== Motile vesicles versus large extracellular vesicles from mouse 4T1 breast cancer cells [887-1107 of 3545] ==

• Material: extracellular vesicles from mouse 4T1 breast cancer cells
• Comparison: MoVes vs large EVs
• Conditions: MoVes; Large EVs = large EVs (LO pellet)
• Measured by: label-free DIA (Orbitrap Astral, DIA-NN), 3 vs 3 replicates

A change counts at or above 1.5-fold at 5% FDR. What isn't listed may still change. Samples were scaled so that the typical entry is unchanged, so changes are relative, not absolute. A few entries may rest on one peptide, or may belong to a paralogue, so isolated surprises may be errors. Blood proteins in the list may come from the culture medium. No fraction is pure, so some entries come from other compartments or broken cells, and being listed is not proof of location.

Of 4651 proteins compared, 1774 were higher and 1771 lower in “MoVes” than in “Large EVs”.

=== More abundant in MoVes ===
• Suco, SUN domain-containing ossification factor  8.4-fold, 3/3 agree
• Pcca, Propionyl-CoA carboxylase alpha chain, mitochondrial  8.4-fold, 3/3 agree
• Slc4a8, Electroneutral sodium bicarbonate exchanger 1  8.4-fold, 3/3 agree
• Emc10, ER membrane protein complex subunit 10  8.3-fold, 3/3 agree
• P4ha1, Prolyl 4-hydroxylase subunit alpha-1  8.3-fold, 3/3 agree
• Iscu, Iron-sulfur cluster assembly enzyme ISCU  8.3-fold, 3/3 agree
• L1cam, Neural cell adhesion molecule L1  8.3-fold, 3/3 agree
• Atf6b, Cyclic AMP-dependent transcription factor ATF-6 beta  8.3-fold, 3/3 agree
• Dnajc3, DnaJ homolog subfamily C member 3  8.3-fold, 3/3 agree
• Calu, Calumenin  8.3-fold, 3/3 agree
• Chpf, Chondroitin sulfate synthase 2  8.3-fold, 3/3 agree
• Gls2, Glutaminase liver isoform, mitochondrial  8.3-fold, 3/3 agree
• Laptm4a, Lysosomal-associated transmembrane protein 4A  8.3-fold, 3/3 agree
• Oxa1l, Mitochondrial inner membrane protein OXA1L  8.3-fold, 3/3 agree
• Slc22a21, Solute carrier family 22 member 21  8.2-fold, 2/2 agree
• Cox5a, Cytochrome c oxidase subunit 5A, mitochondrial  8.1-fold, 3/3 agree
• P3h1, Prolyl 3-hydroxylase 1  8.1-fold, 3/3 agree
• Mocs1, Molybdenum cofactor biosynthesis protein 1  8.1-fold, 3/3 agree
• Tpst2, Protein-tyrosine sulfotransferase 2  8-fold, 3/3 agree
• Hadhb, Trifunctional enzyme subunit beta, mitochondrial  8-fold, 3/3 agree
• Plod1, Procollagen-lysine,2-oxoglutarate 5-dioxygenase 1  8-fold, 3/3 agree
• Gpd2, Glycerol-3-phosphate dehydrogenase, mitochondrial  8-fold, 3/3 agree
• Pmpcb, Mitochondrial-processing peptidase subunit beta  8-fold, 3/3 agree
• Nomo1, BOS complex subunit NOMO1  8-fold, 3/3 agree
• Fhit, Bis(5'-adenosyl)-triphosphatase  8-fold, 3/3 agree
• Rida, 2-iminobutanoate/2-iminopropanoate deaminase  8-fold, 3/3 agree
• Ltbr, Tumor necrosis factor receptor superfamily member 3  7.9-fold, 3/3 agree
• Cyc1, Cytochrome c1, heme protein, mitochondrial  7.9-fold, 3/3 agree
• Chst12, Carbohydrate sulfotransferase 12  7.9-fold, 3/3 agree
• Sars2, Serine--tRNA ligase, mitochondrial  7.9-fold, 3/3 agree
• Mtnd5, NADH-ubiquinone oxidoreductase chain 5  7.9-fold, 3/3 agree
• Ckb, Creatine kinase B-type  7.9-fold, 3/3 agree
• Fdxr, NADPH:adrenodoxin oxidoreductase, mitochondrial  7.8-fold, 3/3 agree
• Serpine1, Plasminogen activator inhibitor 1  7.8-fold, 3/3 agree
• Q99KU6, Bombesin receptor-activated protein C6orf89 homolog  7.8-fold, 3/3 agree
• Ifngr1, Interferon gamma receptor 1  7.8-fold, 3/3 agree
• Plch1, 1-phosphatidylinositol 4,5-bisphosphate phosphodiesterase eta-1  7.8-fold, 3/3 agree
• Fars2, Phenylalanine--tRNA ligase, mitochondrial  7.8-fold, 3/3 agree
• Sumf1, Formylglycine-generating enzyme  7.8-fold, 3/3 agree
• Ndufa5, NADH dehydrogenase [ubiquinone] 1 alpha subcomplex subunit 5  7.8-fold, 3/3 agree
• B4galt3, Beta-1,4-galactosyltransferase 3  7.8-fold, 3/3 agree
• Dnhd1, Dynein heavy chain domain-containing protein 1  7.8-fold, 3/3 agree
• Tfam, Transcription factor A, mitochondrial  7.8-fold, 3/3 agree
• Lama5, Laminin subunit alpha-5  7.8-fold, 3/3 agree
• Lamc1, Laminin subunit gamma-1  7.8-fold, 3/3 agree
• Enpp4, Bis(5'-adenosyl)-triphosphatase enpp4  7.7-fold, 3/3 agree
• Exog, Nuclease EXOG, mitochondrial  7.7-fold, 3/3 agree
• Mtrf1l, Peptide chain release factor 1-like, mitochondrial  7.7-fold, 3/3 agree
• Prkce, Protein kinase C epsilon type  7.7-fold, 3/3 agree
• Sil1, Nucleotide exchange factor SIL1  7.7-fold, 3/3 agree
• Sepsecs, O-phosphoseryl-tRNA(Sec) selenium transferase  7.7-fold, 3/3 agree
• Rcn2, Reticulocalbin-2  7.7-fold, 3/3 agree
• Cln5, Bis(monoacylglycero)phosphate synthase CLN5  7.7-fold, 3/3 agree
• Maoa, Amine oxidase [flavin-containing] A  7.6-fold, 3/3 agree
• Mto1, 5-taurinomethyluridine-[tRNA] synthase subunit MTO1, mitochondrial  7.6-fold, 3/3 agree
• Mrpl13, Large ribosomal subunit protein uL13m  7.6-fold, 3/3 agree
• Mcee, Methylmalonyl-CoA epimerase, mitochondrial  7.6-fold, 3/3 agree
• Ttc17, Tetratricopeptide repeat protein 17  7.6-fold, 3/3 agree
• Mcat, Malonyl-CoA-acyl carrier protein transacylase, mitochondrial  7.6-fold, 3/3 agree
• Dipk1a, Divergent protein kinase domain 1A  7.6-fold, 3/3 agree
• Ndufb5, NADH dehydrogenase [ubiquinone] 1 beta subcomplex subunit 5, mitochondrial  7.6-fold, 3/3 agree
• Itgb2, Integrin beta-2  7.6-fold, 3/3 agree
• Ndufb9, NADH dehydrogenase [ubiquinone] 1 beta subcomplex subunit 9  7.6-fold, 3/3 agree
• Asah1, Acid ceramidase  7.6-fold, 3/3 agree
• Slc39a1, Zinc transporter ZIP1  7.5-fold, 3/3 agree
• Adgrl1, Adhesion G protein-coupled receptor L1  7.5-fold, 3/3 agree
• Etfdh, Electron transfer flavoprotein-ubiquinone oxidoreductase, mitochondrial  7.5-fold, 3/3 agree
• Selenof, Selenoprotein F  7.5-fold, 3/3 agree
• Lyset, Lysosomal enzyme trafficking factor  7.5-fold, 3/3 agree
• Golm2, Protein GOLM2  7.5-fold, 3/3 agree
• Mrps28, Small ribosomal subunit protein bS1m  7.5-fold, 3/3 agree
• Furin, Furin  7.5-fold, 3/3 agree
• Tnc, Tenascin  7.4-fold, 3/3 agree
• Echdc3, Enoyl-CoA hydratase domain-containing protein 3, mitochondrial  7.4-fold, 3/3 agree
• Ndufb2, NADH dehydrogenase [ubiquinone] 1 beta subcomplex subunit 2, mitochondrial  7.4-fold, 3/3 agree
• Galnt4, Polypeptide N-acetylgalactosaminyltransferase 4  7.4-fold, 3/3 agree
• Ifnar2, Interferon alpha/beta receptor 2  7.4-fold, 3/3 agree
• Egfr, Epidermal growth factor receptor  7.4-fold, 3/3 agree
• Timm23, Mitochondrial import inner membrane translocase subunit Tim23  7.4-fold, 3/3 agree
• Ndufaf7, Protein arginine methyltransferase NDUFAF7, mitochondrial  7.4-fold, 3/3 agree
• Ptgs2, Prostaglandin G/H synthase 2  7.4-fold, 3/3 agree
• Lemd3, Inner nuclear membrane protein Man1  7.4-fold, 3/3 agree
• Ero1a, ERO1-like protein alpha  7.4-fold, 3/3 agree
• Tmem9b, Transmembrane protein 9B  7.4-fold, 3/3 agree
• Timmdc1, Complex I assembly factor TIMMDC1, mitochondrial  7.4-fold, 3/3 agree
• Erp44, Endoplasmic reticulum resident protein 44  7.3-fold, 3/3 agree
• Ndufs2, NADH dehydrogenase [ubiquinone] iron-sulfur protein 2, mitochondrial  7.3-fold, 3/3 agree
• Uqcc4, Ubiquinol-cytochrome c reductase complex assembly factor 4  7.3-fold, 3/3 agree
• Clptm1, Putative lipid scramblase CLPTM1  7.3-fold, 3/3 agree
• Chchd4, Mitochondrial intermembrane space import and assembly protein 40  7.3-fold, 3/3 agree
• Slc25a10, Mitochondrial dicarboxylate carrier  7.3-fold, 3/3 agree
• Rubcn, Run domain Beclin-1-interacting and cysteine-rich domain-containing protein  7.2-fold, 3/3 agree
• Sun2, SUN domain-containing protein 2  7.2-fold, 3/3 agree
• B4galnt1, Beta-1,4 N-acetylgalactosaminyltransferase 1  7.2-fold, 3/3 agree
• Crebrf, CREB3 regulatory factor  7.2-fold, 3/3 agree
• Colgalt1, Procollagen galactosyltransferase 1  7.2-fold, 3/3 agree
• Ccbe1, Collagen and calcium-binding EGF domain-containing protein 1  7.2-fold, 3/3 agree
• Ddost, Dolichyl-diphosphooligosaccharide--protein glycosyltransferase 48 kDa subunit  7.2-fold, 3/3 agree
• Mtatp6, ATP synthase F(0) complex subunit a  7.1-fold, 3/3 agree
• Maip1, m-AAA protease-interacting protein 1, mitochondrial  7.1-fold, 3/3 agree
• Elovl1, Very long chain fatty acid elongase 1  7.1-fold, 3/3 agree
• Mipep, Mitochondrial intermediate peptidase  7.1-fold, 3/3 agree
• Xxylt1, Xyloside xylosyltransferase 1  7.1-fold, 3/3 agree
• Xylt2, Xylosyltransferase 2  7.1-fold, 3/3 agree
• Dipk1b, Divergent protein kinase domain 1B  7.1-fold, 3/3 agree
• B4galnt3, Beta-1,4-N-acetylgalactosaminyltransferase 3  7.1-fold, 3/3 agree
• Alkbh1, Nucleic acid dioxygenase ALKBH1  7-fold, 3/3 agree
• Il6ra, Interleukin-6 receptor subunit alpha  7-fold, 2/2 agree
• Pomgnt1, Protein O-linked-mannose beta-1,2-N-acetylglucosaminyltransferase 1  7-fold, 3/3 agree
• Tmem106c, Transmembrane protein 106C  7-fold, 3/3 agree
• Tars2, Threonine--tRNA ligase, mitochondrial  7-fold, 3/3 agree

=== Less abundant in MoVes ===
• Ipo4, Importin-4  6.9-fold, 3/3 agree
• Top2b, DNA topoisomerase 2-beta  6.9-fold, 3/3 agree
• Adsl, Adenylosuccinate lyase  6.9-fold, 3/3 agree
• Cdk5, Cyclin-dependent kinase 5  6.9-fold, 2/2 agree
• Hook3, Protein Hook homolog 3  6.9-fold, 3/3 agree
• Rpa3, Replication protein A 14 kDa subunit  6.9-fold, 2/2 agree
• Eef1b, Elongation factor 1-beta  6.9-fold, 3/3 agree
• Fermt3, Fermitin family homolog 3  6.9-fold, 2/2 agree
• Srsf6, Serine/arginine-rich splicing factor 6  6.9-fold, 2/2 agree
• Ddx18, ATP-dependent RNA helicase DDX18  6.9-fold, 2/2 agree
• Ap3d1, AP-3 complex subunit delta-1  6.9-fold, 3/3 agree
• Abcf1, ATP-binding cassette sub-family F member 1  6.9-fold, 3/3 agree
• Cul4a, Cullin-4A  6.9-fold, 3/3 agree
• Esyt2, Extended synaptotagmin-2  6.9-fold, 3/3 agree
• Eef1a1, Elongation factor 1-alpha 1  6.8-fold, 3/3 agree
• Mcmbp, Mini-chromosome maintenance complex-binding protein  6.8-fold, 3/3 agree
• Rab3d, Ras-related protein Rab-3D  6.8-fold, 3/3 agree
• Khdrbs1, KH domain-containing, RNA-binding, signal transduction-associated protein 1  6.8-fold, 2/2 agree
• Cops8, COP9 signalosome complex subunit 8  6.8-fold, 3/3 agree
• Dapk3, Death-associated protein kinase 3  6.8-fold, 2/2 agree
• Cltb, Clathrin light chain B  6.8-fold, 3/3 agree
• Fbxl20, F-box/LRR-repeat protein 20  6.8-fold, 3/3 agree
• Commd2, COMM domain-containing protein 2  6.8-fold, 3/3 agree
• Tmpo, Lamina-associated polypeptide 2, isoforms alpha/zeta  6.7-fold, 3/3 agree
• Tnpo3, Transportin-3  6.7-fold, 3/3 agree
• RtcA, RNA 3'-terminal phosphate cyclase  6.7-fold, 2/2 agree
• Hikeshi, Protein Hikeshi  6.7-fold, 3/3 agree
• U2af2, Splicing factor U2AF 65 kDa subunit  6.7-fold, 3/3 agree
• S100a11, Protein S100-A11  6.7-fold, 3/3 agree
• Exosc2, Exosome complex component RRP4  6.7-fold, 3/3 agree
• Eif3g, Eukaryotic translation initiation factor 3 subunit G  6.7-fold, 2/2 agree
• Lsm12, Protein LSM12  6.7-fold, 3/3 agree
• Rab25, Ras-related protein Rab-25  6.7-fold, 3/3 agree
• Capns1, Calpain small subunit 1  6.7-fold, 3/3 agree
• Luc7l2, Putative RNA-binding protein Luc7-like 2  6.7-fold, 3/3 agree
• Pycr3, Pyrroline-5-carboxylate reductase 3  6.7-fold, 3/3 agree
• Smarce1, SWI/SNF-related matrix-associated actin-dependent regulator of chromatin subfamily E member 1  6.7-fold, 2/2 agree
• Ank3, Ankyrin-3  6.7-fold, 3/3 agree
• Setd3, Actin-histidine N-methyltransferase  6.7-fold, 3/3 agree
• Psmc6, 26S proteasome regulatory subunit 10B  6.7-fold, 3/3 agree
• Naa35, N-alpha-acetyltransferase 35, NatC auxiliary subunit  6.7-fold, 3/3 agree
• Exoc3, Exocyst complex component 3  6.7-fold, 3/3 agree
• Ifi202, Interferon-activable protein 202  6.6-fold, 2/2 agree
• Eif4a1, Eukaryotic initiation factor 4A-I  6.6-fold, 3/3 agree
• Aldoc, Fructose-bisphosphate aldolase C  6.6-fold, 3/3 agree
• Dbn1, Drebrin  6.6-fold, 3/3 agree
• Tut7, Terminal uridylyltransferase 7  6.6-fold, 2/2 agree
• Acsl5, Long-chain-fatty-acid--CoA ligase 5  6.6-fold, 3/3 agree
• Hnrnpa2b1, Heterogeneous nuclear ribonucleoproteins A2/B1  6.6-fold, 3/3 agree
• Mybbp1a, Myb-binding protein 1A  6.6-fold, 3/3 agree
• Sephs1, Selenide, water dikinase 1  6.6-fold, 2/2 agree
• Sec23a, Protein transport protein Sec23A  6.5-fold, 3/3 agree
• Snrpe, Small nuclear ribonucleoprotein E  6.5-fold, 3/3 agree
• Smpd4, Sphingomyelin phosphodiesterase 4  6.5-fold, 2/2 agree
• Zng1, Zinc-regulated GTPase metalloprotein activator 1  6.5-fold, 3/3 agree
• Pfdn6, Prefoldin subunit 6  6.5-fold, 3/3 agree
• Cops2, COP9 signalosome complex subunit 2  6.5-fold, 3/3 agree
• Uchl5, Ubiquitin carboxyl-terminal hydrolase isozyme L5  6.5-fold, 3/3 agree
• Myh10, Myosin-10  6.5-fold, 3/3 agree
• Asl, Argininosuccinate lyase  6.4-fold, 3/3 agree
• Ppp6c, Serine/threonine-protein phosphatase 6 catalytic subunit  6.4-fold, 3/3 agree
• Drg1, Developmentally-regulated GTP-binding protein 1  6.4-fold, 3/3 agree
• Rab22a, Ras-related protein Rab-22A  6.4-fold, 2/2 agree
• Cpne3, Copine-3  6.4-fold, 3/3 agree
• Cops4, COP9 signalosome complex subunit 4  6.4-fold, 3/3 agree
• Wipi2, WD repeat domain phosphoinositide-interacting protein 2  6.4-fold, 2/2 agree
• Pdcd6, Programmed cell death protein 6  6.4-fold, 3/3 agree
• Rpl10a, Large ribosomal subunit protein uL1  6.4-fold, 3/3 agree
• Prkar2a, cAMP-dependent protein kinase type II-alpha regulatory subunit  6.4-fold, 3/3 agree
• Map3k20, Mitogen-activated protein kinase kinase kinase 20  6.4-fold, 3/3 agree
• G3bp2, Ras GTPase-activating protein-binding protein 2  6.3-fold, 3/3 agree
• Uprt, Uracil phosphoribosyltransferase homolog  6.3-fold, 2/2 agree
• Skic8, Superkiller complex protein 8  6.3-fold, 2/2 agree
• Elp2, Elongator complex protein 2  6.3-fold, 3/3 agree
• Actr1b, Beta-centractin  6.3-fold, 2/2 agree
• Gspt1, Eukaryotic peptide chain release factor GTP-binding subunit ERF3A  6.3-fold, 3/3 agree
• Ubr4, E3 ubiquitin-protein ligase UBR4  6.2-fold, 3/3 agree
• Vps35, Vacuolar protein sorting-associated protein 35  6.2-fold, 3/3 agree
• Pfdn2, Prefoldin subunit 2  6.2-fold, 3/3 agree
• Naa50, N-alpha-acetyltransferase 50  6.2-fold, 3/3 agree
• Rbbp4, Histone-binding protein RBBP4  6.2-fold, 3/3 agree
• Rab14, Ras-related protein Rab-14  6.2-fold, 3/3 agree
• Tpp2, Tripeptidyl-peptidase 2  6.2-fold, 3/3 agree
• Rab2a, Ras-related protein Rab-2A  6.2-fold, 3/3 agree
• Gtf2f2, General transcription factor IIF subunit 2  6.2-fold, 2/2 agree
• Rplp2, Large ribosomal subunit protein P2  6.2-fold, 3/3 agree
• Top2a, DNA topoisomerase 2-alpha  6.1-fold, 3/3 agree
• Cops6, COP9 signalosome complex subunit 6  6.1-fold, 3/3 agree
• Plekha2, Pleckstrin homology domain-containing family A member 2  6.1-fold, 3/3 agree
• Thsd4, Thrombospondin type-1 domain-containing protein 4  6.1-fold, 3/3 agree
• Niban1, Protein Niban 1  6.1-fold, 3/3 agree
• Eif2s1, Eukaryotic translation initiation factor 2 subunit 1  6.1-fold, 3/3 agree
• Scfd1, Sec1 family domain-containing protein 1  6.1-fold, 3/3 agree
• Maged1, Melanoma-associated antigen D1  6-fold, 2/2 agree
• Mtap, S-methyl-5'-thioadenosine phosphorylase  6-fold, 3/3 agree
• Gorasp2, Golgi reassembly-stacking protein 2  6-fold, 3/3 agree
• Dnm2, Dynamin-2  6-fold, 3/3 agree
• Dock1, Dedicator of cytokinesis protein 1  6-fold, 3/3 agree
• Snrpd3, Small nuclear ribonucleoprotein Sm D3  6-fold, 3/3 agree
• Phax, Phosphorylated adapter RNA export protein  6-fold, 2/2 agree
• Gale, UDP-glucose 4-epimerase  6-fold, 2/2 agree
• Snrpg, Small nuclear ribonucleoprotein G  6-fold, 3/3 agree
• Txndc9, Thioredoxin domain-containing protein 9  6-fold, 3/3 agree
• Impdh1, Inosine-5'-monophosphate dehydrogenase 1  6-fold, 2/2 agree
• Rab3gap1, Rab3 GTPase-activating protein catalytic subunit  6-fold, 3/3 agree
• Gnl1, Guanine nucleotide-binding protein-like 1  6-fold, 3/3 agree
• Erh, Enhancer of rudimentary homolog  6-fold, 3/3 agree
• Rcc1, Regulator of chromosome condensation  5.9-fold, 2/2 agree
• Sf1, Splicing factor 1  5.9-fold, 3/3 agree
• Lypla2, Acyl-protein thioesterase 2  5.9-fold, 2/2 agree